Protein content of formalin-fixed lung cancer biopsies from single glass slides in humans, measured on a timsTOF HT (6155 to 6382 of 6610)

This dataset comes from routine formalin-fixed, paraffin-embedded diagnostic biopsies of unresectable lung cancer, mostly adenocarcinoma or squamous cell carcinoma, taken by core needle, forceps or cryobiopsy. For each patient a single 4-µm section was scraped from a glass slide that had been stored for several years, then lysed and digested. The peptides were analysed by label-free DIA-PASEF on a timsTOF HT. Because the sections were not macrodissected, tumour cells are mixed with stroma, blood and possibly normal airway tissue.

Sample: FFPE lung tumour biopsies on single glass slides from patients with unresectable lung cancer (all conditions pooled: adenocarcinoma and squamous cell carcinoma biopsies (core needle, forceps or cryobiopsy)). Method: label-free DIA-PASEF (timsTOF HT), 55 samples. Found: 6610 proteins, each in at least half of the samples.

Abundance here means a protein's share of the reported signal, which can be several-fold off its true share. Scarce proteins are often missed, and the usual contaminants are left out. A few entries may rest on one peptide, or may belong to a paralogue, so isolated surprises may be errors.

CAPN5 (Calpain-5) [O15484]: 11 ppm, found in 28 of 55; BCL7B (B-cell CLL/lymphoma 7 protein family member B) [Q9BQE9]: 11 ppm, found in 30 of 55; PRIM2 (DNA primase large subunit) [P49643]: 10 ppm, found in 35 of 55; TSGA10 (Testis-specific gene 10 protein) [Q9BZW7]: 10 ppm, found in 32 of 55; SEC14L1 (SEC14-like protein 1) [Q92503]: 10 ppm, found in 32 of 55; AKAP10 (A-kinase anchor protein 10, mitochondrial) [O43572]: 10 ppm, found in 33 of 55; CWF19L2 (CWF19-like protein 2) [Q2TBE0]: 10 ppm, found in 36 of 55; DCAF11 (DDB1- and CUL4-associated factor 11) [Q8TEB1]: 10 ppm, found in 29 of 55; AKTIP (AKT-interacting protein) [Q9H8T0]: 10 ppm, found in 39 of 55; IGF1R (Insulin-like growth factor 1 receptor) [P08069]: 10 ppm, found in 43 of 55; FAM83F (Protein FAM83F) [Q8NEG4]: 10 ppm, found in 31 of 55; ERCC4 (DNA repair endonuclease XPF) [Q92889]: 10 ppm, found in 34 of 55; ARHGAP10 (Rho GTPase-activating protein 10) [A1A4S6]: 10 ppm, found in 32 of 55; RHBDD1 (Rhomboid-related protein 4) [Q8TEB9]: 10 ppm, found in 30 of 55; POLRMT (DNA-directed RNA polymerase, mitochondrial) [O00411]: 10 ppm, found in 33 of 55; GPATCH11 (G patch domain-containing protein 11) [Q8N954]: 10 ppm, found in 39 of 55; LRRC15 (Leucine-rich repeat-containing protein 15) [Q8TF66]: 10 ppm, found in 34 of 55; ZFPL1 (Zinc finger protein-like 1) [O95159]: 10 ppm, found in 42 of 55; STN1 (CST complex subunit STN1) [Q9H668]: 10 ppm, found in 33 of 55; DHTKD1 (2-oxoadipate dehydrogenase complex component E1) [Q96HY7]: 10 ppm, found in 40 of 55; ETS1 (Protein C-ets-1) [P14921]: 10 ppm, found in 28 of 55; YOD1 (Ubiquitin thioesterase OTU1) [Q5VVQ6]: 10 ppm, found in 44 of 55; SP3 (Transcription factor Sp3) [Q02447]: 10 ppm, found in 46 of 55; FOLH1 (Glutamate carboxypeptidase 2) [Q04609]: 10 ppm, found in 33 of 55; SYNJ2 (Synaptojanin-2) [O15056]: 10 ppm, found in 38 of 55.
RAB28 (Ras-related protein Rab-28) [P51157]: 10 ppm, found in 39 of 55; FLT1 (Vascular endothelial growth factor receptor 1) [P17948]: 10 ppm, found in 38 of 55; ITPRIP (Inositol 1,4,5-trisphosphate receptor-interacting protein) [Q8IWB1]: 10 ppm, found in 33 of 55; DMKN (Dermokine) [Q6E0U4]: 10 ppm, found in 34 of 55; CYP7B1 (Cytochrome P450 7B1) [O75881]: 10 ppm, found in 30 of 55; COQ8B (Atypical kinase COQ8B, mitochondrial) [Q96D53]: 10 ppm, found in 41 of 55; TGFBR2 (TGF-beta receptor type-2) [P37173]: 10 ppm, found in 28 of 55; PI4K2B (Phosphatidylinositol 4-kinase type 2-beta) [Q8TCG2]: 10 ppm, found in 36 of 55; RIOK3 (Serine/threonine-protein kinase RIO3) [O14730]: 10 ppm, found in 33 of 55; YIPF3 (Protein YIPF3) [Q9GZM5]: 10 ppm, found in 37 of 55; PHC2 (Polyhomeotic-like protein 2) [Q8IXK0]: 10 ppm, found in 30 of 55; CAMSAP2 (Calmodulin-regulated spectrin-associated protein 2) [Q08AD1]: 10 ppm, found in 48 of 55; DUS3L (tRNA-dihydrouridine(47) synthase [NAD(P)(+)]-like) [Q96G46]: 10 ppm, found in 41 of 55; ZBTB33 (Transcriptional regulator Kaiso) [Q86T24]: 10 ppm, found in 40 of 55; KANSL1 (KAT8 regulatory NSL complex subunit 1) [Q7Z3B3]: 10 ppm, found in 36 of 55; PRSS23 (Serine protease 23) [O95084]: 10 ppm, found in 31 of 55; SLC2A6 (Solute carrier family 2, facilitated glucose transporter member 6) [Q9UGQ3]: 10 ppm, found in 32 of 55; IGHV4-28 (Immunoglobulin heavy variable 4-28) [A0A0C4DH34]: 10 ppm, found in 34 of 55; AOX1 (Aldehyde oxidase) [Q06278]: 10 ppm, found in 31 of 55; ANKMY2 (Ankyrin repeat and MYND domain-containing protein 2) [Q8IV38]: 10 ppm, found in 33 of 55; MED22 (Mediator of RNA polymerase II transcription subunit 22) [Q15528]: 10 ppm, found in 31 of 55; HEATR5A (HEAT repeat-containing protein 5A) [Q86XA9]: 10 ppm, found in 38 of 55; WDR89 (WD repeat-containing protein 89) [Q96FK6]: 10 ppm, found in 36 of 55; TRAF3IP1 (TRAF3-interacting protein 1) [Q8TDR0]: 10 ppm, found in 41 of 55; LRRK2 (Leucine-rich repeat serine/threonine-protein kinase 2) [Q5S007]: 10 ppm, found in 30 of 55.
TXLNG (Gamma-taxilin) [Q9NUQ3]: 10 ppm, found in 35 of 55; IKZF1 (DNA-binding protein Ikaros) [Q13422]: 10 ppm, found in 31 of 55; INPP4B (Inositol polyphosphate 4-phosphatase type II) [O15327]: 10 ppm, found in 40 of 55; JCAD (Junctional cadherin 5-associated protein) [Q9P266]: 10 ppm, found in 33 of 55; C1orf50 (Uncharacterized protein C1orf50) [Q9BV19]: 9.9 ppm, found in 35 of 55; ORC3 (Origin recognition complex subunit 3) [Q9UBD5]: 9.9 ppm, found in 39 of 55; PXK (PX domain-containing protein kinase-like protein) [Q7Z7A4]: 9.9 ppm, found in 45 of 55; TPCN1 (Two pore channel protein 1) [Q9ULQ1]: 9.9 ppm, found in 41 of 55; KCTD21 (BTB/POZ domain-containing protein KCTD21) [Q4G0X4]: 9.9 ppm, found in 41 of 55; LRRC1 (Leucine-rich repeat-containing protein 1) [Q9BTT6]: 9.9 ppm, found in 31 of 55; MPEG1 (Macrophage-expressed gene 1 protein) [Q2M385]: 9.9 ppm, found in 33 of 55; CALHM2 (Calcium homeostasis modulator protein 2) [Q9HA72]: 9.9 ppm, found in 42 of 55; TAF12 (Transcription initiation factor TFIID subunit 12) [Q16514]: 9.9 ppm, found in 30 of 55; RBM23 (Probable RNA-binding protein 23) [Q86U06]: 9.9 ppm, found in 38 of 55; GEMIN6 (Gem-associated protein 6) [Q8WXD5]: 9.9 ppm, found in 30 of 55; USP19 (Ubiquitin carboxyl-terminal hydrolase 19) [O94966]: 9.9 ppm, found in 47 of 55; PTPN18 (Tyrosine-protein phosphatase non-receptor type 18) [Q99952]: 9.8 ppm, found in 44 of 55; METTL1 (tRNA (guanine-N(7)-)-methyltransferase) [Q9UBP6]: 9.8 ppm, found in 39 of 55; USP28 (Ubiquitin carboxyl-terminal hydrolase 28) [Q96RU2]: 9.8 ppm, found in 31 of 55; NAT14 (Probable N-acetyltransferase 14) [Q8WUY8]: 9.8 ppm, found in 36 of 55; TMEM51 (Transmembrane protein 51) [Q9NW97]: 9.7 ppm, found in 34 of 55; CARD8 (Caspase recruitment domain-containing protein 8) [Q9Y2G2]: 9.7 ppm, found in 36 of 55; PHF14 (PHD finger protein 14) [O94880]: 9.7 ppm, found in 32 of 55; SFT2D2 (Vesicle transport protein SFT2B) [O95562]: 9.7 ppm, found in 37 of 55; MYO10 (Unconventional myosin-X) [Q9HD67]: 9.7 ppm, found in 38 of 55.
APBB1 (Amyloid beta precursor protein binding family B member 1) [O00213]: 9.7 ppm, found in 34 of 55; MAP4K1 (Mitogen-activated protein kinase kinase kinase kinase 1) [Q92918]: 9.7 ppm, found in 40 of 55; MSRA (Mitochondrial peptide methionine sulfoxide reductase) [Q9UJ68]: 9.6 ppm, found in 36 of 55; TMEM102 (Transmembrane protein 102) [Q8N9M5]: 9.6 ppm, found in 33 of 55; TMEM259 (Membralin) [Q4ZIN3]: 9.6 ppm, found in 33 of 55; WDR35 (WD repeat-containing protein 35) [Q9P2L0]: 9.6 ppm, found in 35 of 55; STAT5B (Signal transducer and activator of transcription 5B) [P51692]: 9.6 ppm, found in 49 of 55; TAB3 (TGF-beta-activated kinase 1 and MAP3K7-binding protein 3) [Q8N5C8]: 9.6 ppm, found in 33 of 55; PLEKHA7 (Pleckstrin homology domain-containing family A member 7) [Q6IQ23]: 9.6 ppm, found in 34 of 55; FRMD6 (FERM domain-containing protein 6) [Q96NE9]: 9.6 ppm, found in 31 of 55; CFD (Complement factor D) [P00746]: 9.5 ppm, found in 41 of 55; MED8 (Mediator of RNA polymerase II transcription subunit 8) [Q96G25]: 9.5 ppm, found in 40 of 55; KIF23 (Kinesin-like protein KIF23) [Q02241]: 9.5 ppm, found in 34 of 55; STK17B (Serine/threonine-protein kinase 17B) [O94768]: 9.5 ppm, found in 37 of 55; KIF22 (Kinesin-like protein KIF22) [Q14807]: 9.5 ppm, found in 34 of 55; COQ6 (Ubiquinone biosynthesis monooxygenase COQ6, mitochondrial) [Q9Y2Z9]: 9.5 ppm, found in 28 of 55; KNTC1 (Kinetochore-associated protein 1) [P50748]: 9.5 ppm, found in 39 of 55; INTS12 (Integrator complex subunit 12) [Q96CB8]: 9.5 ppm, found in 45 of 55; LRSAM1 (E3 ubiquitin-protein ligase LRSAM1) [Q6UWE0]: 9.5 ppm, found in 42 of 55; CHAF1A (Chromatin assembly factor 1 subunit A) [Q13111]: 9.4 ppm, found in 35 of 55; TGS1 (Trimethylguanosine synthase) [Q96RS0]: 9.4 ppm, found in 30 of 55; TADA1 (Transcriptional adapter 1) [Q96BN2]: 9.4 ppm, found in 36 of 55; MDM1 (Nuclear protein MDM1) [Q8TC05]: 9.4 ppm, found in 37 of 55; KMT2A (Histone-lysine N-methyltransferase 2A) [Q03164]: 9.4 ppm, found in 30 of 55; TBPL1 (TATA box-binding protein-like 1) [P62380]: 9.4 ppm, found in 28 of 55.
ANKRD50 (Ankyrin repeat domain-containing protein 50) [Q9ULJ7]: 9.4 ppm, found in 48 of 55; GDPD1 (Lysophospholipase D GDPD1) [Q8N9F7]: 9.3 ppm, found in 28 of 55; KIF2C (Kinesin-like protein KIF2C) [Q99661]: 9.3 ppm, found in 28 of 55; TRABD (TraB domain-containing protein) [Q9H4I3]: 9.3 ppm, found in 45 of 55; RAP2A (Ras-related protein Rap-2a) [P10114]: 9.3 ppm, found in 44 of 55; RPUSD2 (Pseudouridylate synthase RPUSD2) [Q8IZ73]: 9.3 ppm, found in 34 of 55; APC (Adenomatous polyposis coli protein) [P25054]: 9.3 ppm, found in 30 of 55; NTMT1 (N-terminal Xaa-Pro-Lys N-methyltransferase 1) [Q9BV86]: 9.2 ppm, found in 39 of 55; RCE1 (CAAX prenyl protease 2) [Q9Y256]: 9.2 ppm, found in 31 of 55; PRDM10 (PR domain zinc finger protein 10) [Q9NQV6]: 9.2 ppm, found in 38 of 55; LRP10 (Low-density lipoprotein receptor-related protein 10) [Q7Z4F1]: 9.2 ppm, found in 41 of 55; KDF1 (Keratinocyte differentiation factor 1) [Q8NAX2]: 9.2 ppm, found in 35 of 55; LILRB2 (Leukocyte immunoglobulin-like receptor subfamily B member 2) [Q8N423]: 9.2 ppm, found in 31 of 55; SNAP47 (Synaptosomal-associated protein 47) [Q5SQN1]: 9.2 ppm, found in 38 of 55; IP6K1 (Inositol hexakisphosphate kinase 1) [Q92551]: 9.2 ppm, found in 35 of 55; TELO2 (Telomere length regulation protein TEL2 homolog) [Q9Y4R8]: 9.1 ppm, found in 37 of 55; PHKA1 (Phosphorylase b kinase regulatory subunit alpha, skeletal muscle isoform) [P46020]: 9.1 ppm, found in 36 of 55; PITPNC1 (Cytoplasmic phosphatidylinositol transfer protein 1) [Q9UKF7]: 9.1 ppm, found in 31 of 55; GTF2H4 (General transcription factor IIH subunit 4) [Q92759]: 9.1 ppm, found in 32 of 55; SURF6 (Surfeit locus protein 6) [O75683]: 9.1 ppm, found in 40 of 55; DDB2 (DNA damage-binding protein 2) [Q92466]: 9.1 ppm, found in 39 of 55; SCLT1 (Sodium channel and clathrin linker 1) [Q96NL6]: 9.1 ppm, found in 37 of 55; TTC4 (Tetratricopeptide repeat protein 4) [O95801]: 9.1 ppm, found in 37 of 55; THEM4 (Acyl-coenzyme A thioesterase THEM4) [Q5T1C6]: 9.1 ppm, found in 29 of 55; LILRB4 (Leukocyte immunoglobulin-like receptor subfamily B member 4) [Q8NHJ6]: 9.1 ppm, found in 30 of 55.
HEATR6 (HEAT repeat-containing protein 6) [Q6AI08]: 9.1 ppm, found in 34 of 55; IFT122 (Intraflagellar transport protein 122 homolog) [Q9HBG6]: 9 ppm, found in 28 of 55; ARRDC1 (Arrestin domain-containing protein 1) [Q8N5I2]: 9 ppm, found in 37 of 55; C1orf35 (chromosome 1 open reading frame 35): 9 ppm, found in 29 of 55; SCD5 (Stearoyl-CoA desaturase 5) [Q86SK9]: 9 ppm, found in 34 of 55; METTL5 (rRNA N(6)-adenosine-methyltransferase METTL5) [Q9NRN9]: 9 ppm, found in 38 of 55; ZC3H7A (Zinc finger CCCH domain-containing protein 7A) [Q8IWR0]: 9 ppm, found in 33 of 55; MBIP (MAP3K12-binding inhibitory protein 1) [Q9NS73]: 9 ppm, found in 32 of 55; POMGNT1 (Protein O-linked-mannose beta-1,2-N-acetylglucosaminyltransferase 1) [Q8WZA1]: 8.9 ppm, found in 29 of 55; WDFY3 (WD repeat and FYVE domain-containing protein 3) [Q8IZQ1]: 8.9 ppm, found in 31 of 55; APTX (Aprataxin) [Q7Z2E3]: 8.9 ppm, found in 33 of 55; CNTRL (Centriolin) [Q7Z7A1]: 8.9 ppm, found in 33 of 55; LMBRD1 (Lysosomal cobalamin transport escort protein LMBD1) [Q9NUN5]: 8.9 ppm, found in 43 of 55; TFPT (TCF3 fusion partner) [P0C1Z6]: 8.9 ppm, found in 38 of 55; ZBTB21 (Zinc finger and BTB domain-containing protein 21) [Q9ULJ3]: 8.9 ppm, found in 33 of 55; GNG11 (Guanine nucleotide-binding protein G(I)/G(S)/G(O) subunit gamma-11) [P61952]: 8.9 ppm, found in 39 of 55; PRKAR1B (cAMP-dependent protein kinase type I-beta regulatory subunit) [P31321]: 8.8 ppm, found in 29 of 55; DENND11 (DENN domain-containing protein 11) [A4D1U4]: 8.8 ppm, found in 32 of 55; ITFG1 (T-cell immunomodulatory protein) [Q8TB96]: 8.8 ppm, found in 37 of 55; BCKDHB (2-oxoisovalerate dehydrogenase subunit beta, mitochondrial) [P21953]: 8.8 ppm, found in 28 of 55; TCP11L1 (T-complex protein 11-like protein 1) [Q9NUJ3]: 8.8 ppm, found in 42 of 55; PTPMT1 (Phosphatidylglycerophosphatase and protein-tyrosine phosphatase 1) [Q8WUK0]: 8.8 ppm, found in 42 of 55; RHOF (Rho-related GTP-binding protein RhoF) [Q9HBH0]: 8.7 ppm, found in 39 of 55; PARP16 (Protein mono-ADP-ribosyltransferase PARP16) [Q8N5Y8]: 8.7 ppm, found in 29 of 55; ATPAF1 (ATP synthase mitochondrial F1 complex assembly factor 1) [Q5TC12]: 8.7 ppm, found in 37 of 55.
KLHL42 (Kelch-like protein 42) [Q9P2K6]: 8.7 ppm, found in 37 of 55; TRUB2 (Pseudouridylate synthase TRUB2, mitochondrial) [O95900]: 8.7 ppm, found in 37 of 55; SUZ12 (Polycomb protein SUZ12) [Q15022]: 8.7 ppm, found in 28 of 55; EHMT2 (Histone-lysine N-methyltransferase EHMT2) [Q96KQ7]: 8.6 ppm, found in 54 of 55; KLC3 (Kinesin light chain 3) [Q6P597]: 8.6 ppm, found in 32 of 55; DOCK4 (Dedicator of cytokinesis protein 4) [Q8N1I0]: 8.6 ppm, found in 34 of 55; ITGA4 (Integrin alpha-4) [P13612]: 8.6 ppm, found in 31 of 55; REPIN1 (DNA-binding protein REPIN1) [Q9BWE0]: 8.6 ppm, found in 35 of 55; CACTIN (Splicing factor Cactin) [Q8WUQ7]: 8.5 ppm, found in 44 of 55; TDRD3 (Tudor domain-containing protein 3) [Q9H7E2]: 8.5 ppm, found in 39 of 55; KDM5A (Lysine-specific demethylase 5A) [P29375]: 8.5 ppm, found in 31 of 55; AHSP (Alpha-hemoglobin-stabilizing protein) [Q9NZD4]: 8.5 ppm, found in 28 of 55; PBK (Lymphokine-activated killer T-cell-originated protein kinase) [Q96KB5]: 8.5 ppm, found in 28 of 55; SLC30A7 (Zinc transporter 7) [Q8NEW0]: 8.5 ppm, found in 44 of 55; OVCA2 (Esterase OVCA2) [Q8WZ82]: 8.5 ppm, found in 32 of 55; EYA3 (Protein phosphatase EYA3) [Q99504]: 8.4 ppm, found in 32 of 55; NANP (N-acylneuraminate-9-phosphatase) [Q8TBE9]: 8.4 ppm, found in 28 of 55; PCDH7 (Protocadherin-7) [O60245]: 8.4 ppm, found in 32 of 55; LMBRD2 (G-protein coupled receptor-associated protein LMBRD2) [Q68DH5]: 8.4 ppm, found in 29 of 55; FCGR2A (Low affinity immunoglobulin gamma Fc region receptor II-a) [P12318]: 8.4 ppm, found in 28 of 55; ATG101 (Autophagy-related protein 101) [Q9BSB4]: 8.4 ppm, found in 31 of 55; ARHGAP21 (Rho GTPase-activating protein 21) [Q5T5U3]: 8.4 ppm, found in 39 of 55; ULK3 (Serine/threonine-protein kinase ULK3) [Q6PHR2]: 8.4 ppm, found in 33 of 55; PRB3 (Basic salivary proline-rich protein 3) [Q04118]: 8.3 ppm, found in 28 of 55; GNG5 (Guanine nucleotide-binding protein G(I)/G(S)/G(O) subunit gamma-5) [P63218]: 8.3 ppm, found in 40 of 55.
TAF10 (Transcription initiation factor TFIID subunit 10) [Q12962]: 8.3 ppm, found in 37 of 55; SIN3B (Paired amphipathic helix protein Sin3b) [O75182]: 8.3 ppm, found in 36 of 55; CASZ1 (Zinc finger protein castor homolog 1) [Q86V15]: 8.3 ppm, found in 33 of 55; TIMELESS (Protein timeless homolog) [Q9UNS1]: 8.3 ppm, found in 29 of 55; ZNF687 (Zinc finger protein 687) [Q8N1G0]: 8.3 ppm, found in 36 of 55; ARMCX2 (Armadillo repeat-containing X-linked protein 2) [Q7L311]: 8.2 ppm, found in 42 of 55; RFXAP (Regulatory factor X-associated protein) [O00287]: 8.2 ppm, found in 39 of 55; DLG5 (Disks large homolog 5) [Q8TDM6]: 8.2 ppm, found in 31 of 55; ELP4 (Elongator complex protein 4) [Q96EB1]: 8.2 ppm, found in 36 of 55; MIDEAS (Mitotic deacetylase-associated SANT domain protein) [Q6PJG2]: 8.2 ppm, found in 47 of 55; FGD3 (FYVE, RhoGEF and PH domain-containing protein 3) [Q5JSP0]: 8.2 ppm, found in 40 of 55; FAM32A (Protein FAM32A) [Q9Y421]: 8.2 ppm, found in 31 of 55; PRKD1 (Serine/threonine-protein kinase D1) [Q15139]: 8.2 ppm, found in 40 of 55; NCOA1 (Nuclear receptor coactivator 1) [Q15788]: 8.1 ppm, found in 32 of 55; ADGRL1 (Adhesion G protein-coupled receptor L1) [O94910]: 8.1 ppm, found in 31 of 55; POLR3C (DNA-directed RNA polymerase III subunit RPC3) [Q9BUI4]: 8.1 ppm, found in 35 of 55; CCNDBP1 (Cyclin-D1-binding protein 1) [O95273]: 8.1 ppm, found in 45 of 55; CRACR2A (EF-hand calcium-binding domain-containing protein 4B) [Q9BSW2]: 8.1 ppm, found in 30 of 55; REXO4 (RNA exonuclease 4) [Q9GZR2]: 8.1 ppm, found in 32 of 55; TEX2 (Testis-expressed protein 2) [Q8IWB9]: 8 ppm, found in 39 of 55; FBXO6 (F-box only protein 6) [Q9NRD1]: 8 ppm, found in 35 of 55; RAPGEF1 (Rap guanine nucleotide exchange factor 1) [Q13905]: 8 ppm, found in 29 of 55; MMGT1 (ER membrane protein complex subunit 5) [Q8N4V1]: 8 ppm, found in 46 of 55; SLC12A6 (Solute carrier family 12 member 6) [Q9UHW9]: 8 ppm, found in 35 of 55; RC3H1 (Roquin-1) [Q5TC82]: 8 ppm, found in 35 of 55.
GRPEL2 (GrpE protein homolog 2, mitochondrial) [Q8TAA5]: 8 ppm, found in 30 of 55; PPP2R5C (Serine/threonine-protein phosphatase 2A 56 kDa regulatory subunit gamma isoform) [Q13362]: 8 ppm, found in 39 of 55; FOXRED1 (FAD-dependent oxidoreductase domain-containing protein 1) [Q96CU9]: 7.9 ppm, found in 30 of 55; FGD5 (FYVE, RhoGEF and PH domain-containing protein 5) [Q6ZNL6]: 7.9 ppm, found in 44 of 55; C6orf120 (UPF0669 protein C6orf120) [Q7Z4R8]: 7.9 ppm, found in 33 of 55; MKLN1 (Muskelin) [Q9UL63]: 7.9 ppm, found in 36 of 55; BICDL2 (BICD family-like cargo adapter 2) [A1A5D9]: 7.9 ppm, found in 28 of 55; CHD6 (Chromodomain-helicase-DNA-binding protein 6) [Q8TD26]: 7.9 ppm, found in 32 of 55; KMT2D (Histone-lysine N-methyltransferase 2D) [O14686]: 7.8 ppm, found in 30 of 55; EIF4E2 (Eukaryotic translation initiation factor 4E type 2) [O60573]: 7.8 ppm, found in 37 of 55; EMSY (BRCA2-interacting transcriptional repressor EMSY) [Q7Z589]: 7.8 ppm, found in 37 of 55; ANTXR2 (Anthrax toxin receptor 2) [P58335]: 7.8 ppm, found in 43 of 55; TMEM145 (Transmembrane protein 145) [Q8NBT3]: 7.8 ppm, found in 30 of 55; CCDC32 (Coiled-coil domain-containing protein 32) [Q9BV29]: 7.8 ppm, found in 35 of 55; AP4S1 (AP-4 complex subunit sigma-1) [Q9Y587]: 7.8 ppm, found in 36 of 55; DCP1B (mRNA-decapping enzyme 1B) [Q8IZD4]: 7.8 ppm, found in 33 of 55; TYMS (Thymidylate synthase) [P04818]: 7.7 ppm, found in 32 of 55; DOCK5 (Dedicator of cytokinesis protein 5) [Q9H7D0]: 7.7 ppm, found in 28 of 55; ADGRG1 (Adhesion G-protein coupled receptor G1) [Q9Y653]: 7.7 ppm, found in 35 of 55; TSPYL5 (Testis-specific Y-encoded-like protein 5) [Q86VY4]: 7.7 ppm, found in 35 of 55; CHPF (Chondroitin sulfate synthase 2) [Q8IZ52]: 7.7 ppm, found in 37 of 55; MOXD1 (DBH-like monooxygenase protein 1) [Q6UVY6]: 7.7 ppm, found in 37 of 55; KALRN (Kalirin) [O60229]: 7.7 ppm, found in 34 of 55; AP4B1 (AP-4 complex subunit beta-1) [Q9Y6B7]: 7.7 ppm, found in 35 of 55; CLP1 (Polyribonucleotide 5'-hydroxyl-kinase Clp1) [Q92989]: 7.7 ppm, found in 32 of 55.
SCYL3 (Protein-associating with the carboxyl-terminal domain of ezrin) [Q8IZE3]: 7.7 ppm, found in 39 of 55; SNX14 (Sorting nexin-14) [Q9Y5W7]: 7.7 ppm, found in 30 of 55; LZTS1 (Leucine zipper putative tumor suppressor 1) [Q9Y250]: 7.6 ppm, found in 29 of 55.